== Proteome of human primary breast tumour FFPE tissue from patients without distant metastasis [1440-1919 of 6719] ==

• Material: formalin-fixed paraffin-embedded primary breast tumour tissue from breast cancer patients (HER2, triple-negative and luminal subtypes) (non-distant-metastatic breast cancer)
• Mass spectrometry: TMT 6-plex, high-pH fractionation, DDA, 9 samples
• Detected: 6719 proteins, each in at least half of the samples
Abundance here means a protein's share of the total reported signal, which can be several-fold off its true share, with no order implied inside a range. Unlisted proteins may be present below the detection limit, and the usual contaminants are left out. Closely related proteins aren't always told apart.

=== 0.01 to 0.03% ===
gene	protein
AARS2	Alanine--tRNA ligase, mitochondrial
ABCF2	ATP-binding cassette sub-family F member 2
ABHD14B	Putative protein-lysine deacylase ABHD14B
ABI1	Abl interactor 1
ACAA1	3-ketoacyl-CoA thiolase, peroxisomal
ACAT2	Acetyl-CoA acetyltransferase, cytosolic
ACBD3	Golgi resident protein GCP60
ACOX1	Peroxisomal acyl-coenzyme A oxidase 1
ACSF2	Medium-chain acyl-CoA ligase ACSF2, mitochondrial
ACSL3	Fatty acid CoA ligase Acsl3
ACSS1	Acetyl-coenzyme A synthetase 2-like, mitochondrial
ACTL6A	Actin-like protein 6A
ADD1	Alpha-adducin
ADPRS	ADP-ribosylhydrolase ARH3
ADSL	Adenylosuccinate lyase
AFDN	Afadin
AGK	Acylglycerol kinase, mitochondrial
AGO2	Protein argonaute-2
AGR3	Anterior gradient protein 3
AGT	Angiotensinogen
AHCYL1	S-adenosylhomocysteine hydrolase-like protein 1
AHSG	Alpha-2-HS-glycoprotein
AIF1	Allograft inflammatory factor 1
AIP	AH receptor-interacting protein
AKR1C3	Aldo-keto reductase family 1 member C3
ALDH1L2	Mitochondrial 10-formyltetrahydrofolate dehydrogenase
ALDH3A2	Aldehyde dehydrogenase family 3 member A2
ALDH5A1	Succinate-semialdehyde dehydrogenase, mitochondrial
ALOX15B	Polyunsaturated fatty acid lipoxygenase ALOX15B
ANKFY1	Rabankyrin-5
ANKRD17	Ankyrin repeat domain-containing protein 17
AP1M2	AP-1 complex subunit mu-2
APOC1	Apolipoprotein C-I
ARAP1	Arf-GAP with Rho-GAP domain, ANK repeat and PH domain-containing protein 1
ARF6	ADP-ribosylation factor 6
ARFGAP3	ADP-ribosylation factor GTPase-activating protein 3
ARFIP1	Arfaptin-1
ARMCX3	Armadillo repeat-containing X-linked protein 3
ARRB1	Beta-arrestin-1
ASPSCR1	Tether containing UBX domain for GLUT4
ATP1B1	Sodium/potassium-transporting ATPase subunit beta-1
ATP2A3	Sarcoplasmic/endoplasmic reticulum calcium ATPase 3
ATP6V0A1	V-type proton ATPase 116 kDa subunit a 1
ATXN10	Ataxin-10
AUP1	Lipid droplet-regulating VLDL assembly factor AUP1
BAX	Apoptosis regulator BAX
BCAM	Basal cell adhesion molecule
BCAT2	Branched-chain-amino-acid aminotransferase, mitochondrial
BDH2	Dehydrogenase/reductase SDR family member 6
BLMH	Bleomycin hydrolase
BPIFB1	BPI fold-containing family B member 1
BRK1	Protein BRICK1
BROX	BRO1 domain-containing protein BROX
C19orf53	Leydig cell tumor 10 kDa protein homolog
C1QBP	Complement component 1 Q subcomponent-binding protein, mitochondrial
C4A	Complement C4-A
C4BPA	C4b-binding protein alpha chain
C9	Complement component C9
CAB39	Calcium-binding protein 39
CAMK2D	Calcium/calmodulin-dependent protein kinase type II subunit delta
CARMIL1	F-actin-uncapping protein LRRC16A
CAVIN3	Caveolae-associated protein 3
CCDC22	Coiled-coil domain-containing protein 22
CD14	Monocyte differentiation antigen CD14
CD2AP	CD2-associated protein
CDC42BPB	Serine/threonine-protein kinase MRCK beta
CDC5L	Cell division cycle 5-like protein
CDC73	Parafibromin
CDH1	Cadherin-1
CDK1	Cyclin-dependent kinase 1
CDV3	Protein CDV3 homolog
CFH	Complement factor H
CHID1	Chitinase domain-containing protein 1
CHMP1A	Charged multivesicular body protein 1a
CHMP4B	Charged multivesicular body protein 4b
CHTOP	Chromatin target of PRMT1 protein
CKMT1A	Creatine kinase U-type, mitochondrial
CLIC4	Chloride intracellular channel protein 4
CLPB	Mitochondrial disaggregase
CLPP	ATP-dependent Clp protease proteolytic subunit, mitochondrial
CLUH	Clustered mitochondria protein homolog
CMA1	Chymase
CMAS	N-acylneuraminate cytidylyltransferase
CNN1	Calponin-1
COASY	Bifunctional coenzyme A synthase
COG5	Conserved oligomeric Golgi complex subunit 5
COG6	Conserved oligomeric Golgi complex subunit 6
COG8	Conserved oligomeric Golgi complex subunit 8
COL18A1	Collagen alpha-1(XVIII) chain
COL5A1	Collagen alpha-1(V) chain
COMP	Cartilage oligomeric matrix protein
COPE	Coatomer protein complex, subunit epsilon, isoform CRA_g
COPG2	Coatomer subunit gamma-2
COPS8	COP9 signalosome complex subunit 8
COX7A2	Cytochrome c oxidase subunit 7A2, mitochondrial
CPSF1	Cleavage and polyadenylation specificity factor subunit 1
CRK	Adapter molecule crk
CSNK2A1	CSNK2A1 protein
CSTF2	Cleavage stimulation factor subunit 2
CTPS2	CTP synthase 2
CTSA	Carboxypeptidase
CUL1	Cullin-1
CYB5A	Cytochrome b5
CYP1B1	Cytochrome P450 1B1
CZIB	CXXC motif containing zinc binding protein
DARS2	Aspartate--tRNA ligase, mitochondrial
DCTN3	Dynactin subunit 3
DDRGK1	DDRGK domain-containing protein 1
DDT	D-dopachrome decarboxylase
DDX42	ATP-dependent RNA helicase DDX42
DDX60	Probable ATP-dependent RNA helicase DDX60
DEK	Protein DEK
DERL1	Derlin-1
DES	Desmin
DHRS4	Dehydrogenase/reductase SDR family member 4
DHTKD1	2-oxoadipate dehydrogenase complex component E1
DHX30	ATP-dependent RNA helicase DHX30
DIABLO	Diablo IAP-binding mitochondrial protein
DIP2B	Disco-interacting protein 2 homolog B
DKC1	H/ACA ribonucleoprotein complex subunit DKC1
DNAJA1	DnaJ homolog subfamily A member 1
DNAJC3	DnaJ homolog subfamily C member 3
DOCK8	Dedicator of cytokinesis protein 8
DPP4	Dipeptidyl peptidase 4
DPP9	Dipeptidyl peptidase 9
DRG1	Developmentally-regulated GTP-binding protein 1
DSG2	Desmoglein-2
DTYMK	Thymidylate kinase
ECE1	Endothelin-converting enzyme 1
EIF2A	Eukaryotic translation initiation factor 2A
EIF2B4	Translation initiation factor eIF2B subunit delta
EIF3J	Eukaryotic translation initiation factor 3 subunit J
EIF4G3	Eukaryotic translation initiation factor 4 gamma 3
ELAPOR1	Endosome/lysosome-associated apoptosis and autophagy regulator 1
EMC1	ER membrane protein complex subunit 1
EML3	Echinoderm microtubule associated protein like 3, isoform CRA_e
EPB41L1	Band 4.1-like protein 1
EPS8L1	Epidermal growth factor receptor kinase substrate 8-like protein 1
ERH	Enhancer of rudimentary homolog
ERO1A	ERO1-like protein alpha
ESD	S-formylglutathione hydrolase
EXOC1	Exocyst complex component 1
EXOC3	Exocyst complex component 3
F2	Prothrombin
FABP5	Fatty acid-binding protein 5
FAF2	FAS-associated factor 2
FAM3C	Protein FAM3C
FAM83H	Protein FAM83H
FARP1	FERM, ARHGEF and pleckstrin domain-containing protein 1
FAU	Ubiquitin-like FUBI-ribosomal protein eS30 fusion protein
FEN1	Flap endonuclease 1
FERMT2	Fermitin family homolog 2
FHOD1	FH1/FH2 domain-containing protein 1
FKBP9	Peptidyl-prolyl cis-trans isomerase FKBP9
FLAD1	FAD synthase
FLOT2	Flotillin-2
FN3KRP	Ketosamine-3-kinase
FYTTD1	UAP56-interacting factor
GALE	UDP-glucose 4-epimerase
GALK1	Galactokinase
GALM	Galactose mutarotase
GALNS	N-acetylgalactosamine-6-sulfatase
GALNT7	N-acetylgalactosaminyltransferase 7
GAPVD1	GTPase-activating protein and VPS9 domain-containing protein 1
GBE1	1,4-alpha-glucan-branching enzyme
GCDH	Glutaryl-CoA dehydrogenase, mitochondrial
GCLC	Glutamate--cysteine ligase catalytic subunit
GEMIN5	Gem-associated protein 5
GET3	ATPase GET3
GIGYF2	GRB10-interacting GYF protein 2
GLRX3	Glutaredoxin-3
GMPPB	Mannose-1-phosphate guanylyltransferase catalytic subunit beta
GNL1	Guanine nucleotide-binding protein-like 1
GNS	N-acetylglucosamine-6-sulfatase
GOLGA2	Golgin subfamily A member 2
GOLGA3	Golgin subfamily A member 3
GOLGB1	Golgin subfamily B member 1
GOLPH3	Golgi phosphoprotein 3
GOSR1	Golgi SNAP receptor complex member 1
GPD1	Glycerol-3-phosphate dehydrogenase [NAD(+)], cytoplasmic
GPX4	Phospholipid hydroperoxide glutathione peroxidase, mitochondrial
GSTM2	Glutathione S-transferase Mu 2
GYG1	Glycogenin-1
H2AC21	Histone H2A type 2-B
HACD3	Very-long-chain (3R)-3-hydroxyacyl-CoA dehydratase 3
HDHD3	Haloacid dehalogenase-like hydrolase domain-containing protein 3
HDHD5	Haloacid dehalogenase-like hydrolase domain-containing 5
HID1	Protein HID1
HINT1	Adenosine 5'-monophosphoramidase HINT1
HIP1	Huntingtin-interacting protein 1
HMGCL	Hydroxymethylglutaryl-CoA lyase, mitochondrial
HMGCS2	Hydroxymethylglutaryl-CoA synthase, mitochondrial
HMOX2	Heme oxygenase 2
HNMT	Histamine N-methyltransferase
HPRT1	Hypoxanthine-guanine phosphoribosyltransferase
HSD17B12	Very-long-chain 3-oxoacyl-CoA reductase
HSDL2	Hydroxysteroid dehydrogenase-like protein 2
HTATIP2	Protein HTATIP2
IDH3B	Isocitrate dehydrogenase 3 (NAD+) beta, isoform CRA_d
IGHG4	Immunoglobulin heavy constant gamma 4
IGKV1-5	Immunoglobulin kappa variable 1-5
IGLV1-47	Immunoglobulin lambda variable 1-47
INPPL1	Phosphatidylinositol 3,4,5-trisphosphate 5-phosphatase 2
IPO4	Importin-4
IRF2BP2	Interferon regulatory factor 2-binding protein 2
IRGQ	Immunity-related GTPase family Q protein
ISG15	Ubiquitin-like protein ISG15
ITGAX	Integrin alpha-X
ITIH3	Inter-alpha-trypsin inhibitor heavy chain H3
ITPR3	Inositol 1,4,5-trisphosphate-gated calcium channel ITPR3
JPT2	Jupiter microtubule associated homolog 2
KIAA1217	Sickle tail protein homolog
KIF13B	Kinesin-like protein KIF13B
KLC1	Kinesin light chain 1
LAMA4	Laminin subunit alpha-4
LAMB1	Laminin subunit beta-1
LAMB2	Laminin subunit beta-2
LAMTOR1	Ragulator complex protein LAMTOR1
LANCL1	Glutathione S-transferase LANCL1
LARP7	La-related protein 7
LBR	Delta(14)-sterol reductase LBR
LCMT1	Leucine carboxyl methyltransferase 1
LGALS8	Galectin-8
LLGL2	LLGL scribble cell polarity complex component 2
LRG1	Leucine-rich alpha-2-glycoprotein
LRRFIP1	Leucine-rich repeat flightless-interacting protein 1
LSM6	U6 snRNA-associated Sm-like protein LSm6
LSP1	Lymphocyte-specific protein 1
LUC7L3	Cisplatin resistance-associated overexpressed protein, isoform CRA_b
MAGOHB	Protein mago nashi homolog 2
MAPT	Microtubule-associated protein tau
MARCKSL1	MARCKS-related protein
MARK2	Serine/threonine-protein kinase MARK2
MATN4	Matrilin-4
MCM2	DNA replication licensing factor MCM2
MCM3	DNA replication licensing factor MCM3
MCM7	DNA replication licensing factor MCM7
ME1	NADP-dependent malic enzyme
MECP2	Methyl-CpG-binding protein 2
MESD	LRP chaperone MESD
MGST3	Microsomal glutathione S-transferase 3
MICAL1	[F-actin]-monooxygenase MICAL1
MIEN1	Migration and invasion enhancer 1
MIF	Macrophage migration inhibitory factor
MIPEP	Mitochondrial intermediate peptidase
MMP14	Matrix metalloproteinase-14
MMS19	MMS19 nucleotide excision repair protein homolog
MRPL11	Large ribosomal subunit protein uL11m
MRPL12	Large ribosomal subunit protein bL12m
MRPL37	Large ribosomal subunit protein mL37
MRPS15	Small ribosomal subunit protein uS15m
MRPS5	Small ribosomal subunit protein uS5m
MSH2	DNA mismatch repair protein Msh2
MTAP	S-methyl-5'-thioadenosine phosphorylase
MTARC2	Mitochondrial amidoxime reducing component 2
MTREX	Exosome RNA helicase MTR4
MX2	Interferon-induced GTP-binding protein Mx2
MYEF2	Myelin expression factor 2
MYLK	Myosin light chain kinase, smooth muscle
MYO9B	Unconventional myosin-IXb
NADK2	NAD kinase 2, mitochondrial
NAGLU	Alpha-N-acetylglucosaminidase
NAPRT	Nicotinate phosphoribosyltransferase
NCOA5	Nuclear receptor coactivator 5
NDRG1	Protein NDRG1
NDRG2	Protein NDRG2
NDUFA13	NADH dehydrogenase [ubiquinone] 1 alpha subcomplex subunit 13
NDUFA4	Cytochrome c oxidase subunit NDUFA4
NDUFA6	NADH dehydrogenase [ubiquinone] 1 alpha subcomplex subunit 6
NDUFS7	NADH dehydrogenase [ubiquinone] iron-sulfur protein 7, mitochondrial
NDUFV3	NADH dehydrogenase [ubiquinone] flavoprotein 3, mitochondrial
NFKB1	Nuclear factor NF-kappa-B p105 subunit
NFKB2	Nuclear factor NF-kappa-B p100 subunit
NIBAN1	Protein Niban 1
NID1	Nidogen-1
NIT1	Deaminated glutathione amidase
NME3	Nucleoside diphosphate kinase 3
NOLC1	Nucleolar and coiled-body phosphoprotein 1
NOP56	Nucleolar protein 56
NUDT5	ADP-sugar pyrophosphatase
NUP98	Nuclear pore complex protein Nup98-Nup96
OCIAD1	OCIA domain-containing protein 1
OGA	Protein O-GlcNAcase
P3H1	Prolyl 3-hydroxylase 1
PADI2	Protein-arginine deiminase type-2
PAFAH1B1	Platelet-activating factor acetylhydrolase IB subunit beta
PAFAH1B2	Platelet-activating factor acetylhydrolase IB subunit alpha2
PAPSS1	Bifunctional 3'-phosphoadenosine 5'-phosphosulfate synthase 1
PAPSS2	Bifunctional 3'-phosphoadenosine 5'-phosphosulfate synthase 2
PARP9	Protein mono-ADP-ribosyltransferase PARP9
PARVA	Alpha-parvin
PAXX	Protein PAXX
PCCB	Propionyl-CoA carboxylase beta chain, mitochondrial
PCNP	PEST proteolytic signal-containing nuclear protein
PDHX	Pyruvate dehydrogenase protein X component, mitochondrial
PDK3	[Pyruvate dehydrogenase (acetyl-transferring)] kinase isozyme 3, mitochondrial
PDLIM1	PDZ and LIM domain protein 1
PDLIM7	PDZ and LIM domain protein 7
PEF1	Peflin
PELP1	Proline-, glutamic acid- and leucine-rich protein 1
PEPD	Xaa-Pro dipeptidase
PES1	Pescadillo homolog
PFDN1	Prefoldin subunit 1
PFN2	Profilin
PGP	Glycerol-3-phosphate phosphatase
PIGR	Polymeric immunoglobulin receptor
PITPNB	Phosphatidylinositol transfer protein beta isoform
PLCG2	1-phosphatidylinositol 4,5-bisphosphate phosphodiesterase gamma-2
PLD3	5'-3' exonuclease PLD3
PLEKHO2	Pleckstrin homology domain-containing family O member 2
PLGRKT	Plasminogen receptor (KT)
PLXDC2	Plexin domain-containing protein 2
PMPCA	Mitochondrial-processing peptidase subunit alpha
PMVK	Phosphomevalonate kinase
PPIH	Peptidyl-prolyl cis-trans isomerase H
PPM1F	Protein phosphatase 1F
PPOX	Protoporphyrinogen oxidase
PPP1CB	Serine/threonine-protein phosphatase PP1-beta catalytic subunit
PPP2R5A	Serine/threonine-protein phosphatase 2A 56 kDa regulatory subunit alpha isoform
PPP2R5D	Serine/threonine-protein phosphatase 2A 56 kDa regulatory subunit delta isoform
PPP5C	Serine/threonine-protein phosphatase 5
PRCP	Lysosomal Pro-X carboxypeptidase
PRKRA	Interferon-inducible double-stranded RNA-dependent protein kinase activator A
PRP4K	Serine/threonine-protein kinase PRP4 homolog
PRPF19	Pre-mRNA-processing factor 19
PRPF3	U4/U6 small nuclear ribonucleoprotein Prp3
PRPF40A	Pre-mRNA-processing factor 40 homolog A
PRPS2	Ribose-phosphate pyrophosphokinase 2
PRPSAP1	Phosphoribosyl pyrophosphate synthase-associated protein 1
PSAT1	Phosphoserine aminotransferase
PSMB10	Proteasome subunit beta type-10
PSMD14	26S proteasome non-ATPase regulatory subunit 14
PSMD9	26S proteasome non-ATPase regulatory subunit 9
PSME3	Proteasome activator complex subunit 3
PTGES3	Prostaglandin E synthase 3
PTK2	Focal adhesion kinase 1
PURB	Transcriptional regulator protein Pur-beta
PXDN	Peroxidasin homolog
PYCR2	Pyrroline-5-carboxylate reductase 2
PYM1	Partner of Y14 and mago
RAB21	Ras-related protein Rab-21
RAB27B	Ras-related protein Rab-27B
RAB35	Ras-related protein Rab-35
RAB3GAP1	Rab3 GTPase-activating protein catalytic subunit
RAB5A	Ras-related protein Rab-5A
RAB5B	Ras-related protein Rab-5B
RABGGTA	Geranylgeranyl transferase type-2 subunit alpha
RALA	Ras-related protein Ral-A
RALB	Ras-related protein Ral-B
RANGAP1	Ran GTPase-activating protein 1
RAP2B	Ras-related protein Rap-2b
RASAL3	RAS protein activator like-3
RBM15	RNA-binding protein 15
RBM17	Splicing factor 45
RBM4B	RNA-binding protein 4B
RBP1	Retinol-binding protein 1
RCC1	Regulator of chromosome condensation
RDH11	Retinol dehydrogenase 11
RDH14	Retinol dehydrogenase 14
RETSAT	All-trans-retinol 13,14-reductase
RHEB	GTP-binding protein Rheb
RHOG	Rho-related GTP-binding protein RhoG
RIGI	Antiviral innate immune response receptor RIG-I
ROCK2	Rho-associated protein kinase 2
RPL27A	Large ribosomal subunit protein uL15
RPL36AL	Ribosomal protein eL42-like
RPL38	Large ribosomal subunit protein eL38
RPRD1B	Regulation of nuclear pre-mRNA domain-containing protein 1B
RRM1	Ribonucleoside-diphosphate reductase large subunit
RUFY1	RUN and FYVE domain-containing protein 1
SACM1L	Phosphatidylinositol-3-phosphatase SAC1
SART1	U4/U6.U5 tri-snRNP-associated protein 1
SBF1	Myotubularin-related protein 5
SCAMP3	Secretory carrier-associated membrane protein 3
SCYL1	N-terminal kinase-like protein
SEC11A	Signal peptidase complex catalytic subunit SEC11A
SEC13	Protein SEC13 homolog
SEC14L2	SEC14-like protein 2
SEC24A	Protein transport protein Sec24A
SEC61B	Protein transport protein Sec61 subunit beta
SELENOH	Selenoprotein H
SEPTIN8	Septin-8
SERPINB9	Serpin B9
SERPIND1	Heparin cofactor 2
SFN	14-3-3 protein sigma
SH3BP1	SH3 domain-binding protein 1
SH3KBP1	SH3 domain-containing kinase-binding protein 1
SKIC2	Superkiller complex protein 2
SKIC3	Superkiller complex protein 3
SLC12A2	Solute carrier family 12 member 2
SLC25A10	Mitochondrial dicarboxylate carrier
SLC25A12	Electrogenic aspartate/glutamate antiporter SLC25A12, mitochondrial
SLC25A20	Mitochondrial carnitine/acylcarnitine carrier protein
SLC39A7	Zinc transporter SLC39A7
SLTM	SAFB-like transcription modulator
SMC3	Structural maintenance of chromosomes protein 3
SNRPD1	Small nuclear ribonucleoprotein Sm D1
SNRPD3	Small nuclear ribonucleoprotein Sm D3
SNRPE	Small nuclear ribonucleoprotein E
SNRPGP15	Putative small nuclear ribonucleoprotein G-like protein 15
SNTB2	Beta-2-syntrophin
SNW1	SNW domain-containing protein 1
SNX27	Sorting nexin-27
SP100	Nuclear autoantigen Sp-100
SPCS2	Signal peptidase complex subunit 2
SPTLC1	Serine palmitoyltransferase 1
SRP9	Signal recognition particle 9 kDa protein
SRPRB	Signal recognition particle receptor subunit beta
SRSF10	Serine/arginine-rich splicing factor 10
SRSF5	Serine/arginine-rich splicing factor 5
SSH3	Protein phosphatase Slingshot homolog 3
SSRP1	FACT complex subunit SSRP1
STAT6	Signal transducer and activator of transcription 6
STIM1	STIM1L
STK10	Serine/threonine-protein kinase 10
STK24	Serine/threonine-protein kinase 24
STK4	Serine/threonine-protein kinase 4
STUB1	E3 ubiquitin-protein ligase CHIP
STX12	Syntaxin-12
STX7	Syntaxin-7
STXBP2	Syntaxin-binding protein 2
SUMO3	Small ubiquitin-related modifier 3
SUN2	SUN domain-containing protein 2
SUPT16H	FACT complex subunit SPT16
SUPT5H	Transcription elongation factor SPT5
SUSD2	Sushi domain-containing protein 2
SYMPK	Symplekin
SYNE2	Nesprin-2
SYNJ2BP-COX16	Protein SYNJ2BP-COX16
SYNM	Synemin
TACSTD2	Tumor-associated calcium signal transducer 2
TBC1D9B	TBC1 domain family member 9B
TBCB	Tubulin-folding cofactor B
TBCD	Tubulin-specific chaperone D
TBRG4	FAST kinase domain-containing protein 4
TCEAL3	Transcription elongation factor A protein-like 3
TCIRG1	V-type proton ATPase 116 kDa subunit a 3
THEM6	Protein THEM6
TM9SF4	Transmembrane 9 superfamily member 4
TMED4	Transmembrane emp24 domain-containing protein 4
TMEM33	Transmembrane protein 33
TMX1	Thioredoxin-related transmembrane protein 1
TOLLIP	Toll-interacting protein
TOM1	Target of Myb1 membrane trafficking protein
TP53BP1	TP53-binding protein 1
TPP2	Tripeptidyl-peptidase 2
TPSB2	Tryptase beta-2
TRAPPC3	Trafficking protein particle complex subunit 3
TSG101	Tumor susceptibility gene 101 protein
TSNAX	Translin-associated protein X
TUBA4A	Tubulin alpha-4A chain
TUBB2A	Tubulin beta-2A chain
TUBB3	Tubulin beta-3 chain
TXLNA	Alpha-taxilin
U2SURP	U2 snRNP-associated SURP motif-containing protein
UAP1	UDP-N-acetylhexosamine pyrophosphorylase
UAP1L1	UDP-N-acetylhexosamine pyrophosphorylase-like protein 1
UBA3	NEDD8-activating enzyme E1 catalytic subunit
UBA7	Ubiquitin-like modifier-activating enzyme 7
UBE2K	Ubiquitin-conjugating enzyme E2 K
UBR5	E3 ubiquitin-protein ligase UBR5
UBXN1	UBX domain-containing protein 1
UBXN4	UBX domain-containing protein 4
UCHL5	Ubiquitin carboxyl-terminal hydrolase
UFD1	Ubiquitin recognition factor in ER-associated degradation protein 1
USP10	Ubiquitin carboxyl-terminal hydrolase 10
USP47	Ubiquitin carboxyl-terminal hydrolase 47
VAC14	Protein VAC14 homolog
VPS29	Vacuolar protein sorting-associated protein 29
VPS45	Vacuolar protein sorting-associated protein 45
VWA1	von Willebrand factor A domain-containing protein 1
VWA5A	von Willebrand factor A domain-containing protein 5A
VWA8	von Willebrand factor A domain-containing protein 8
WBP11	WW domain-binding protein 11
WDR82	WD repeat-containing protein 82
WFS1	Wolframin
XPOT	Exportin-T
YARS2	Tyrosine--tRNA ligase, mitochondrial
ZC3H15	Zinc finger CCCH domain-containing protein 15
ZFR	Zinc finger RNA-binding protein